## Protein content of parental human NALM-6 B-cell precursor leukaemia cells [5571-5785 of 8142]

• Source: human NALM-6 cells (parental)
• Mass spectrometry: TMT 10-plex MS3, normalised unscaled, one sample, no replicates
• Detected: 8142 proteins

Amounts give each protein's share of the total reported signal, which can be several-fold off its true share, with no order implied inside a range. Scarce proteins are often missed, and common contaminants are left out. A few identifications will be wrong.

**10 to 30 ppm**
ABCA3 (Phospholipid-transporting ATPase ABCA3); ABI3 (ABI gene family member 3); AC079447.1; ADARB1 (Double-stranded RNA-specific editase 1); ADAT3 (Probable inactive tRNA-specific adenosine deaminase-like protein 3); AGPAT2 (1-acyl-sn-glycerol-3-phosphate acyltransferase beta); ALS2 (Alsin); ANAPC10 (Anaphase-promoting complex subunit 10); ANKRD50 (Ankyrin repeat domain-containing protein 50).
ARFRP1 (ADP-ribosylation factor-related protein 1); ATP11A (Phospholipid-transporting ATPase IH); ATP5S (ATP synthase, H+ transporting, mitochondrial Fo complex subunit s (factor B)); ATP9B (Probable phospholipid-transporting ATPase IIB); B3GNT2 (N-acetyllactosaminide beta-1,3-N-acetylglucosaminyltransferase 2); BAIAP2L1 (BAR/IMD domain-containing adapter protein 2-like 1); BRPF3 (Bromodomain and PHD finger-containing protein 3); BTBD1 (BTB/POZ domain-containing protein 1); C12orf4 (chromosome 12 open reading frame 4).
C16orf70 (chromosome 16 open reading frame 70); C19orf70 (chromosome 19 open reading frame 70); C4A (Complement C4-A); CCNY (Cyclin-Y); CENPM (Centromere protein M); CENPO (Centromere protein O); CEP104 (Centrosomal protein of 104 kDa); CERS2 (Ceramide synthase 2); CHCHD5 (Coiled-coil-helix-coiled-coil-helix domain-containing protein 5).
CHMP3 (Charged multivesicular body protein 3); CLK1 (Dual specificity protein kinase CLK1); COPRS (Coordinator of PRMT5 and differentiation stimulator); COQ6 (Ubiquinone biosynthesis monooxygenase COQ6, mitochondrial); COX19 (Cytochrome c oxidase assembly protein COX19); CRADD (Death domain-containing protein CRADD); CRELD1 (Protein disulfide isomerase CRELD1); CUL7 (Cullin-7); DEPDC5 (GATOR1 complex protein DEPDC5).
DESI2 (Deubiquitinase DESI2); DGUOK (Deoxyguanosine kinase, mitochondrial); DIP2C (Disco-interacting protein 2 homolog C); DNAJC6 (Auxilin); DNASE2 (Deoxyribonuclease-2-alpha); DONSON (Protein downstream neighbor of Son); E2F3 (Transcription factor E2F3); EIF1B (Eukaryotic translation initiation factor 1b); EIF4EBP2 (Eukaryotic translation initiation factor 4E-binding protein 2).
EMB (Embigin); ENDOG (Endonuclease G, mitochondrial); ENGASE (Cytosolic endo-beta-N-acetylglucosaminidase); ENO3 (Beta-enolase); EPB41 (Protein 4.1); ERCC6 (ERCC excision repair 6, chromatin remodeling factor); ERF (ETS domain-containing transcription factor ERF); ERGIC2 (Endoplasmic reticulum-Golgi intermediate compartment protein 2); EVI2B (Protein EVI2B).
EVI5 (Ecotropic viral integration site 5 protein homolog); EXOC6B (Exocyst complex component 6B); EXTL2 (Exostosin-like 2); FAM117B (Protein FAM117B); FAM160A2 (family with sequence similarity 160 member A2); FBXL19 (F-box/LRR-repeat protein 19); FBXO28 (F-box only protein 28); FBXO42 (F-box only protein 42); FBXW9 (F-box/WD repeat-containing protein 9).
FGD3 (FYVE, RhoGEF and PH domain-containing protein 3); FGFR1OP2 (FGFR1 oncogene partner 2); FIGNL1 (Fidgetin-like protein 1); FUK (fucokinase); GANC (Neutral alpha-glucosidase C); GEMIN6 (Gem-associated protein 6); GENCDS_ENST00000635172.1 (septin 7); GFER (FAD-linked sulfhydryl oxidase ALR); GLI3 (Transcriptional activator GLI3).
GPATCH2 (G patch domain-containing protein 2); GPR107 (Protein GPR107); HCFC2 (Host cell factor 2); HEPH (Hephaestin); HIC2 (Hypermethylated in cancer 2 protein); HIGD1A (HIG1 domain family member 1A, mitochondrial); HLA-B (HLA class I histocompatibility antigen, B alpha chain); HMGXB4 (HMG domain-containing protein 4); HUS1 (Checkpoint protein HUS1).
IER3IP1 (Immediate early response 3-interacting protein 1); IFRD1 (Interferon-related developmental regulator 1); IFT74 (Intraflagellar transport protein 74 homolog); IP6K1 (Inositol hexakisphosphate kinase 1); IRS2 (Insulin receptor substrate 2); ITPKA (Inositol-trisphosphate 3-kinase A); KAT6B (Histone acetyltransferase KAT6B); KAZN (Kazrin); KCTD10 (BTB/POZ domain-containing adapter for CUL3-mediated RhoA degradation protein 3).
KIAA2013 (Uncharacterized protein KIAA2013); KLHL6 (Kelch-like protein 6); LAMP1 (Lysosome-associated membrane glycoprotein 1); LAPTM5 (Lysosomal-associated transmembrane protein 5); LATS1 (Serine/threonine-protein kinase LATS1); LIN37 (Protein lin-37 homolog); LMO2 (Rhombotin-2); LPCAT4 (Lysophospholipid acyltransferase LPCAT4); LRR1 (Leucine-rich repeat protein 1).
LRRC20 (Leucine-rich repeat-containing protein 20); LRRC8B (Volume-regulated anion channel subunit LRRC8B); LZTFL1 (Leucine zipper transcription factor-like protein 1); MAD2L1BP (MAD2L1-binding protein); MAGI1 (Membrane-associated guanylate kinase, WW and PDZ domain-containing protein 1); MAPK13 (Mitogen-activated protein kinase 13); MCEE (Methylmalonyl-CoA epimerase, mitochondrial); MDK (Midkine); MED9 (Mediator of RNA polymerase II transcription subunit 9).
METTL15 (12S rRNA N(4)-cytidine methyltransferase METTL15); MFF (Mitochondrial fission factor); MFSD10 (Major facilitator superfamily domain-containing protein 10); MGMT (Methylated-DNA--protein-cysteine methyltransferase); MKNK1 (MAP kinase-interacting serine/threonine-protein kinase 1); MRC2 (C-type mannose receptor 2); MRM1 (rRNA methyltransferase 1, mitochondrial); MRPL42 (Large ribosomal subunit protein mL42); MRPS14 (Small ribosomal subunit protein uS14m).
MSMO1 (Methylsterol monooxygenase 1); MT-ND2 (NADH-ubiquinone oxidoreductase chain 2); MTIF3 (Translation initiation factor IF-3, mitochondrial); MTRF1 (Peptide chain release factor 1, mitochondrial); MYO1G (Unconventional myosin-Ig); MZT2B (Mitotic-spindle organizing protein 2B); NAB2 (NGFI-A-binding protein 2); NBR1 (Next to BRCA1 gene 1 protein); NCK2 (Cytoplasmic protein NCK2).
NEU3 (Sialidase-3); NOCT (Nocturnin); NRGN (Neurogranin); NT5DC3 (5'-nucleotidase domain-containing protein 3); NUDT16 (U8 snoRNA-decapping enzyme); NUDT6 (Nucleoside diphosphate-linked moiety X motif 6); NXT2 (NTF2-related export protein 2); OIP5 (Protein Mis18-beta); OTUD7B (OTU domain-containing protein 7B).
PARP16 (Protein mono-ADP-ribosyltransferase PARP16); PARVB (Beta-parvin); PDE6D (Retinal rod rhodopsin-sensitive cGMP 3',5'-cyclic phosphodiesterase subunit delta); PHF19 (PHD finger protein 19); PLA2G15 (Lysosomal phospholipase A and acyltransferase); PLXND1 (Plexin-D1); POLR3G (DNA-directed RNA polymerase III subunit RPC7); POLR3H (DNA-directed RNA polymerase III subunit RPC8); POLR3K (DNA-directed RNA polymerase III subunit RPC10).
PPIA (Peptidyl-prolyl cis-trans isomerase A); PPIP5K1 (Inositol hexakisphosphate and diphosphoinositol-pentakisphosphate kinase 1); PPTC7 (Protein phosphatase PTC7 homolog); PSRC1 (Proline/serine-rich coiled-coil protein 1); PYCR3 (Pyrroline-5-carboxylate reductase 3); RAD51C (DNA repair protein RAD51 homolog 3); RAD9A (Cell cycle checkpoint control protein RAD9A); RAP2A (Ras-related protein Rap-2a); RBSN (Rabenosyn-5).
RFESD (Rieske domain-containing protein); RHBDF2 (Inactive rhomboid protein 2); RILP (Rab-interacting lysosomal protein); RIPOR2 (Rho family-interacting cell polarization regulator 2); RNF181 (E3 ubiquitin-protein ligase RNF181); RNF187 (E3 ubiquitin-protein ligase RNF187); RRAGD (Ras-related GTP-binding protein D); SAMD1 (Sterile alpha motif domain-containing protein 1); SEC22A (Vesicle-trafficking protein SEC22a).
SERGEF (Secretion-regulating guanine nucleotide exchange factor); SFXN3 (Sideroflexin-3); SLC12A4 (Solute carrier family 12 member 4); SLC2A1 (Solute carrier family 2, facilitated glucose transporter member 1); SLC30A1 (Proton-coupled zinc antiporter SLC30A1); SLC30A7 (Zinc transporter 7); SLC38A7 (Sodium-coupled neutral amino acid transporter 7); SLC38A9 (Neutral amino acid transporter 9); SLC7A6OS (Probable RNA polymerase II nuclear localization protein SLC7A6OS).
SMYD4 (Protein-lysine N-methyltransferase SMYD4); SNAP47 (Synaptosomal-associated protein 47); SP2 (Transcription factor Sp2); SPARC (SPARC); SYNJ2 (Synaptojanin-2); TAB2 (TGF-beta-activated kinase 1 and MAP3K7-binding protein 2); TBC1D17 (TBC1 domain family member 17); TEDC1 (Tubulin epsilon and delta complex protein 1); TLE3 (Transducin-like enhancer protein 3).
TMEM147 (BOS complex subunit TMEM147); TMEM38B (Trimeric intracellular cation channel type B); TMLHE (Trimethyllysine dioxygenase, mitochondrial); TOMM6 (Mitochondrial import receptor subunit TOM6 homolog); TRAPPC6A (Trafficking protein particle complex subunit 6A); TRERF1 (Transcriptional-regulating factor 1); TRMT61A (tRNA (adenine(58)-N(1))-methyltransferase catalytic subunit TRMT61A); TSEN2 (tRNA-splicing endonuclease subunit Sen2); TSPAN13 (Tetraspanin-13).
TSPO (translocator protein); TTC17 (Tetratricopeptide repeat protein 17); TTC3 (E3 ubiquitin-protein ligase TTC3); TTC7B (Tetratricopeptide repeat protein 7B); TTN (Titin); UBE3D (E3 ubiquitin-protein ligase E3D); UNC119 (Protein unc-119 homolog A); UNG (Uracil-DNA glycosylase); USP40 (Ubiquitin carboxyl-terminal hydrolase 40).
USP54 (Ubiquitin carboxyl-terminal hydrolase 54); VAMP4 (Vesicle-associated membrane protein 4); VKORC1 (Vitamin K epoxide reductase complex subunit 1); WDR45B (WD repeat domain phosphoinositide-interacting protein 3); WDR73 (Integrator complex assembly factor WDR73); XAF1 (XIAP-associated factor 1); YDJC (Carbohydrate deacetylase); YOD1 (Ubiquitin thioesterase OTU1); YPEL5 (Protein yippee-like 5).
YY1AP1 (YY1-associated protein 1); ZBTB2 (Zinc finger and BTB domain-containing protein 2); ZBTB8OS (Protein archease); ZFAND5 (AN1-type zinc finger protein 5); ZKSCAN1 (Zinc finger protein with KRAB and SCAN domains 1); ZNF460 (Zinc finger protein 460); ZNF507 (Zinc finger protein 507); ZNF706 (Zinc finger protein 706).